**Zymomonas mobilis ZMO0331 Murein endopeptidase K**

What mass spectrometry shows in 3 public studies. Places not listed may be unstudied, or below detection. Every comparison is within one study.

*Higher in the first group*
cell pellets of Zymomonas mobilis ZM4 expressing Caulobacter crescentus glycosyl hydrolase GH3 | cellobiose-adapted growth vs glucose growth | 3.6-fold (n=3)
extracellular fraction (culture supernatant) of Zymomonas mobilis ZM4 expressing Caulobacter crescentus glycosyl hydrolase GH3 | cellobiose-adapted growth vs glucose growth | quantified only in cellobiose (n=3)
anaerobic minimal-medium cultures of Zymomonas mobilis ZM4 grown on glucose | 6 h vs first sample during ammonium-limited shift to N2 fixation | 2.4-fold (n=3)
Zymomonas mobilis ZM4 cultures grown anaerobically | 0.3 M ethanol vs untreated minimal medium | 2.3-fold (n=3)
Zymomonas mobilis ZM4 cultures grown anaerobically | 0.6 M ethanol vs untreated minimal medium | 2.8-fold (n=3)
Zymomonas mobilis ZM4 cultures grown anaerobically | 0.15 M isobutanol vs untreated minimal medium | 4-fold (n=4)